Lima1 – LIM domain and actin-binding protein 1 in Mus musculus [Q9ERG0] (entries 1 to 211 of 423)

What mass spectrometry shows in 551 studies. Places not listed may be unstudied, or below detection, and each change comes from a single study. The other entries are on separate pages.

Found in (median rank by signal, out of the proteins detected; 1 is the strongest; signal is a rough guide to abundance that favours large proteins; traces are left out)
- colon epithelium (Mus musculus with Citrobacter rodentium); no. 60 of 6300 (1 study)
- colon epithelial cells; no. 180 of 4700 (5 studies, 82 to 1900)
- gastric epithelial cells; no. 190 of 4400 (1 study)
- glomeruli; no. 300 of 9700 (1 study)
- colon tuft cells; no. 97 of 830 (1 study)
- cortical thymic epithelial cells; no. 190 of 2900 (1 study)
- skin fibroblasts; no. 260 of 5400 (1 study)
- cortical astrocytes; no. 300 of 6500 (1 study)
- intestinal epithelial cells; no. 340 of 7300 (1 study)
- intestine; no. 360 of 7600 (3 studies, 100 to 700)
- lymph node fibroblastic reticular cells; no. 230 of 2800 (1 study)
- intestinal organoids; no. 300 of 4600 (3 studies, 290 to 940)
- LLC cells; no. 340 of 5500 (1 study)
- C2C12 cells; no. 380 of 6100 (2 studies, 160 to 590)
- fibroblasts; no. 400 of 6400 (2 studies, 210 to 580)
- distal colon; no. 390 of 6000 (1 study)
- small intestine epithelium; no. 330 of 4200 (2 studies)
- B16 cells; no. 380 of 5600 (1 study)
- colonic mucus; no. 200 of 1500 (1 study)
- tenocytes; no. 420 of 6200 (1 study)
- mesangial cells; no. 320 of 3500 (1 study)
- type II pneumocytes; no. 220 of 1600 (1 study)
- cecum; no. 380 of 4200 (1 study)
- kidney glomerulus; no. 550 of 8800 (1 study)
- proximal colon; no. 480 of 5900 (1 study)
- colon enterocytes; no. 250 of 1500 (1 study)
- colon (Mus musculus with Citrobacter rodentium); no. 470 of 4700 (1 study)
- pericytes; no. 490 of 5000 (1 study)
- MC3T3 cells; no. 150 of 480 (1 study)
- colon absorptive progenitor cells; no. 280 of 1600 (1 study)
- NIH-3T3 cells; no. 480 of 4600 (8 studies, middle half 410 to 500)
- B16-F10 cells; no. 610 of 7400 (1 study)
- alveolar macrophages; no. 450 of 4000 (1 study)
- MH22a cells; no. 580 of 6300 (1 study)
- sublingual gland; no. 460 of 3900 (1 study)
- MEF cells; no. 540 of 5100 (1 study)
- pancreatic cancer organoids; no. 540 of 5100 (1 study)
- submandibular gland; no. 470 of 3900 (1 study)
- iKras PDAC cells; no. 550 of 5100 (1 study)
- Paneth cells (Mus musculus with Salmonella enterica); no. 520 of 4600 (1 study)
- colon secretory progenitor cells; no. 270 of 1100 (1 study)
- Paneth cells; no. 540 of 4600 (1 study)
- colon crypt stem cells; no. 320 of 1600 (1 study)
- alveolar type 2 cells; no. 510 of 3700 (1 study)
- hepatoma cells; no. 780 of 8600 (1 study)
- intestinal crypts; no. 520 of 3800 (2 studies, 170 to 860)
- forebrain; no. 730 of 7600 (1 study)
- glomerular endothelial cells; no. 530 of 4000 (1 study)
- small intestine; no. 610 of 5200 (3 studies, 390 to 2400)
- large intestine; no. 760 of 7300 (1 study)
- bEnd.3 cells; no. 660 of 5300 (2 studies, 460 to 850)
- hepatocytes; no. 680 of 5300 (4 studies, 490 to 1300)
- liver sinusoidal endothelial cells; no. 760 of 6500 (1 study)
- podocytes; no. 690 of 5500 (2 studies, 350 to 1000)
- posterior presomitic mesoderm; no. 810 of 7400 (1 study)
- mast cells; no. 770 of 6600 (1 study)
- liver endothelial cells; no. 600 of 4100 (1 study)
- CGR8 cells; no. 740 of 6000 (1 study)
- spermatogonia; no. 730 of 5900 (2 studies, 520 to 950)
- pluripotent stem cells; no. 820 of 7000 (1 study)
- stomach; no. 860 of 7700 (3 studies, 810 to 930)
- ileum; no. 600 of 3600 (2 studies, 480 to 720)
- reprogrammed hepatocytes; no. 620 of 3800 (1 study)
- lung tumor; no. 720 of 5000 (2 studies, 460 to 980)
- primary myoblasts; no. 720 of 5000 (2 studies, 590 to 860)
- thymus; no. 920 of 7900 (2 studies, 720 to 1100)
- spinal cord neural stem cells; no. 760 of 5400 (1 study)
- ML-1 cells; no. 880 of 7000 (1 study)
- pancreatic cancer cells; no. 890 of 7100 (1 study)
- GT1-7 cells; no. 650 of 3700 (1 study)
- Renca cells; no. 330 of 920 (1 study)
- mIMCD-3 cells; no. 770 of 5100 (2 studies, 550 to 990)
- jejunum; no. 740 of 4500 (4 studies, 510 to 2700)
- Pfa1 cells; no. 700 of 4100 (1 study)
- cardiac endothelial cells; no. 510 of 2100 (1 study)
- embryonic fibroblasts; no. 770 of 4800 (26 studies, middle half 590 to 1100)
- glomerulus; no. 720 of 4200 (5 studies, 320 to 890)
- colon; no. 640 of 3300 (12 studies, middle half 520 to 890)
- anterior presomitic mesoderm; no. 980 of 7500 (1 study)
- trachea; no. 410 of 1300 (1 study)
- intestinal juice; no. 220 of 370 (1 study)
- embryo head; no. 1000 of 7400 (1 study)
- somites; no. 1000 of 7500 (1 study)
- kidney medullary cells; no. 760 of 4200 (1 study)
- Y1 cells; no. 690 of 3400 (1 study)
- CLU177 cells; no. 770 of 4100 (1 study)
- C2C12 myotubes; no. 730 of 3700 (4 studies, 580 to 1600)
- lung; no. 910 of 5700 (19 studies, middle half 730 to 1200)
- small cell lung cancer cells; no. 920 of 5700 (1 study)
- lung fibroblasts; no. 1000 of 7100 (1 study)
- gastruloids; no. 880 of 5000 (1 study)
- diaphragm; no. 980 of 6100 (1 study)
- E0771 cells; no. 980 of 6000 (1 study)
- spleen; no. 1100 of 7500 (9 studies, middle half 510 to 1500)
- cecal submucosal edema; no. 600 of 2100 (1 study)
- dorsal root ganglion; no. 1200 of 7900 (3 studies, 1100 to 1500)
- blastocyst; no. 880 of 4400 (3 studies, 480 to 2400)
- TtT/GF cells; no. 590 of 2000 (1 study)
- paw skin; no. 1100 of 6900 (2 studies, 850 to 1400)
- MutuDC cells; no. 1100 of 6400 (1 study)
- brain endothelial cells; no. 920 of 4300 (5 studies, 470 to 2200)
- middle cerebral artery; no. 460 of 1100 (1 study)
- astrocytes; no. 1200 of 6800 (2 studies, 710 to 1700)
- NCU10K cells; no. 860 of 3600 (1 study)
- tail tendon; no. 700 of 2300 (1 study)
- lung tumor-derived cells; no. 620 of 1800 (1 study)
- J774A.1 cells; no. 1100 of 5900 (1 study)
- calvarial osteoblasts; no. 1000 of 4800 (1 study)
- RIL-175 cells; no. 650 of 1900 (1 study)
- liver-recruited macrophages; no. 1000 of 4600 (1 study)
- lacrimal gland; no. 590 of 1500 (1 study)
- renal proximal tubule cells; no. 700 of 2000 (1 study)
- kidney abscess (Mus musculus with Staphylococcus aureus); no. 720 of 2100 (1 study)
- kidney cortex; no. 670 of 1800 (1 study)
- cancer-associated fibroblasts; no. 1200 of 5500 (1 study)
- kidney; no. 1200 of 5500 (22 studies, middle half 850 to 1300)
- kidney tubules; no. 1300 of 6100 (2 studies, 1200 to 1300)
- skin; no. 850 of 2700 (3 studies, 700 to 1200)
- abscess interface (Mus musculus with Staphylococcus aureus); no. 770 of 2200 (1 study)
- 3T3-L1 adipocytes; no. 900 of 3000 (1 study)
- muscle stem cells; no. 1300 of 5900 (2 studies, 1000 to 1500)
- lens fiber cells; no. 800 of 2300 (1 study)
- neural stem cells; no. 1300 of 6500 (2 studies, 820 to 1900)
- Neuro-2a cells; no. 1200 of 5200 (4 studies, 830 to 1900)
- immortalized bone marrow-derived macrophages; no. 1100 of 4400 (5 studies, 730 to 2700)
- liver; no. 1200 of 4800 (89 studies, middle half 740 to 1400)
- pancreatic epithelial cells; no. 1200 of 5400 (1 study)
- immortalized macrophages; no. 1200 of 4900 (1 study)
- sciatic nerve; no. 1300 of 5500 (6 studies, 380 to 2200)
- hepatocellular carcinoma tumor; no. 580 of 1100 (1 study)
- bone marrow-derived macrophages; no. 1300 of 5600 (10 studies, middle half 1100 to 1700)
- visceral adipose tissue; no. 1400 of 6300 (2 studies, 1200 to 1600)
- gonadal white adipocytes; no. 1600 of 7600 (1 study)
- cortical projection neurons; no. 700 of 1400 (1 study)
- bone marrow; no. 1600 of 7600 (2 studies, 1200 to 2000)
- retina; no. 1300 of 4500 (12 studies, middle half 810 to 1900)
- pancreatic islets; no. 1600 of 7200 (4 studies, 1200 to 2500)
- macrophages; no. 1400 of 5500 (2 studies, 500 to 2400)
- lung neutrophils; no. 1200 of 3800 (1 study)
- primary hepatocytes; no. 1400 of 4900 (2 studies, 840 to 2000)
- heart left ventricle; no. 1400 of 5100 (1 study)
- pancreas; no. 1700 of 7400 (2 studies, 1400 to 2100)
- cultured microglia; no. 1700 of 7000 (1 study)
- cornea; no. 680 of 1100 (1 study)
- circle of Willis; no. 1300 of 4000 (1 study)
- subcutaneous adipose tissue; no. 1600 of 6200 (2 studies, 1400 to 1800)
- splenic red pulp macrophages; no. 1700 of 6400 (1 study)
- embryonic stem cells; no. 1500 of 5000 (22 studies, middle half 950 to 1800)
- BV-2 cells; no. 1700 of 6200 (3 studies, 1600 to 2000)
- aorta; no. 1400 of 4400 (3 studies, 1100 to 2100)
- Pfa1 embryonic fibroblasts; no. 950 of 1900 (1 study)
- C2C12 myoblasts; no. 900 of 1700 (1 study)
- tendon; no. 1300 of 3600 (1 study)
- lung adenocarcinoma cells; no. 1600 of 5500 (1 study)
- forepaw; no. 1300 of 3500 (1 study)
- pulmonary artery smooth muscle cells; no. 1000 of 2200 (1 study)
- subcutaneous white adipose tissue; no. 1700 of 6100 (3 studies, 1500 to 1800)
- Hoxb8-derived macrophages; no. 1600 of 5100 (2 studies, 970 to 2200)
- prostate; no. 1200 of 3100 (2 studies, 1100 to 1400)
- lens; no. 1200 of 3100 (2 studies, 1100 to 1400)
- spinal cord; no. 1900 of 6900 (1 study)
- NSC-34 cells; no. 1900 of 6300 (1 study)
- embryonic cerebral cortex; no. 1900 of 6200 (2 studies, 1700 to 2000)
- spinal cord stem cell cultures; no. 1700 of 4900 (1 study)
- ovary; no. 2000 of 6900 (2 studies, 1700 to 2300)
- inhibitory forebrain neurons; no. 1500 of 3800 (1 study)
- cochlea; no. 880 of 1300 (1 study)
- epididymal white adipose tissue; no. 1800 of 5500 (4 studies, 1400 to 2800)
- thoracic aorta; no. 2200 of 7900 (1 study)
- Hepa 1-6 cells; no. 2200 of 7800 (1 study)
- cecal contents (microbial community with Mus musculus); no. 1100 of 1800 (1 study)
- neural retina; no. 2000 of 6200 (2 studies, 1400 to 2600)
- muscle; no. 1500 of 3500 (2 studies, 980 to 2100)
- microglia; no. 2100 of 6700 (6 studies, 680 to 3800)
- back skin; no. 1600 of 3600 (1 study)
- gonadal adipose tissue; no. 2100 of 6400 (1 study)
- testis; no. 2400 of 7800 (4 studies, 1900 to 2800)
- cerebral microvessels; no. 1300 of 2300 (1 study)
- IMG microglial cells; no. 2400 of 7700 (2 studies, 2100 to 2700)
- bone marrow neutrophils; no. 1800 of 4000 (3 studies, 1000 to 2100)
- neocortex; no. 2000 of 5100 (1 study)
- head; no. 2100 of 5800 (1 study)
- AML12 cells; no. 1800 of 4100 (3 studies, 1100 to 2200)
- cortical neurons; no. 2200 of 5500 (5 studies, 900 to 3000)
- neural progenitor cells; no. 2000 of 4600 (2 studies, 840 to 3200)
- brown adipose tissue; no. 2200 of 5600 (4 studies, 1700 to 2700)
- nucleus pulposus; no. 2000 of 4300 (1 study)
- neuroblastoma tumor; no. 2800 of 8200 (2 studies, 2700 to 2900)
- cortical neurons (Mus musculus with West Nile virus); no. 2200 of 4800 (1 study)
- granulosa cells; no. 1800 of 3200 (1 study)
- embryo; no. 2400 of 5700 (1 study)
- skeletal muscle; no. 2300 of 5200 (4 studies, 1200 to 4400)
- cardiac outflow tract; no. 2600 of 6200 (1 study)
- preosteoclasts; no. 2400 of 5600 (1 study)
- mammary xenograft tumor (Homo sapiens with Mus musculus); no. 3000 of 8100 (1 study)
- muscle-tendon junction; no. 1900 of 3400 (1 study)
- BMA3.1A7 cells; no. 2500 of 5500 (1 study)
- Hoxb8-derived neutrophils; no. 2100 of 3900 (1 study)
- heart; no. 2400 of 4800 (14 studies, middle half 1900 to 2600)
- spinal cord macrophages; no. 3200 of 8400 (1 study)
- LM3 cells; no. 2700 of 5800 (1 study)
- Hoxb8 progenitor cells; no. 2400 of 4800 (1 study)
- cortical GFP-negative cells; no. 2000 of 3200 (1 study)
- cortico-hippocampal neurons; no. 2200 of 3800 (1 study)
- cerebrospinal fluid; no. 1900 of 2800 (1 study)
- soleus muscle; no. 2500 of 4900 (4 studies, 2000 to 2900)
- left atrium; no. 2700 of 5300 (2 studies, 2100 to 3200)
- olfactory bulb; no. 2700 of 5200 (2 studies, 2000 to 3400)
- bone marrow-derived dendritic cells; no. 2100 of 3200 (1 study)
- peripheral nerve; no. 2000 of 2900 (1 study)
- brain; no. 3200 of 6900 (15 studies, middle half 2700 to 3700)